Pyridoxine 5'-phosphate synthase (pdxJ) in Pseudomonas putida

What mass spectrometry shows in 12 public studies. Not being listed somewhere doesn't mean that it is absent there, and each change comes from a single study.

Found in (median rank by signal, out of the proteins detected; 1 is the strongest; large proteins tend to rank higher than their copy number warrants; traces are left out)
cultured cells	no. 660 of 1900 (11 studies, middle half 600 to 800)

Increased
isoprenol vs no isoprenol, in Pseudomonas putida KT2440 strain HGL0640 cultured in M9 glucose medium: 1.5× (n=3)
acetate vs glucose as carbon source, in Pseudomonas putida KT2440 wild-type strain cultures: 2.9× (n=3)
48 h vs 8 h in deepwell plates, in Pseudomonas putida KT2440 engineered strain 2595: quantified only in deepwell 48 h (n=3)
CRISPRi PP_0368+PP_0751+PP_0812 vs control strain, in Pseudomonas putida KT2440 CRISPRi strains engineered for isoprenol production: 1.5× (n=3)
CRISPRi PP_0368+PP_0751+PP_0813 vs control strain, in Pseudomonas putida KT2440 CRISPRi strains engineered for isoprenol production: 1.6× (n=3)
CRISPRi PP_0368+PP_0812+PP_0813+PP_0815 vs control strain, in Pseudomonas putida KT2440 CRISPRi strains engineered for isoprenol production: 1.6× (n=3)
CRISPRi PP_0368+PP_0812+PP_0814 vs control strain, in Pseudomonas putida KT2440 CRISPRi strains engineered for isoprenol production: 1.6× (n=3); this study has 2 more such comparisons
30 mM NaF vs no NaF in PP_3125 deletion, in Pseudomonas putida KT2440 cells in early exponential growth: 1.8× (n=3)
0.2 mM NaF vs no NaF in crcB deletion, in Pseudomonas putida KT2440 cells in early exponential growth: 1.7× (n=3)

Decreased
gacA deletion vs parent strain, in engineered Pseudomonas putida KT2440 strain 2162 cells: 1.9× (n=4)